# A0A8D0Z5W5 Fibrinogen beta chain in Sus scrofa

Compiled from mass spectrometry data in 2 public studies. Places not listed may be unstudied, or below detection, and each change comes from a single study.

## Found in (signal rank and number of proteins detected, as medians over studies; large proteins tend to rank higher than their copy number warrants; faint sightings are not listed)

* small intestine submucosa — rank 87 of 1300 (1 study)
* vocal fold — rank 140 of 1600 (1 study)
* heart — rank 370 of 1400 (1 study)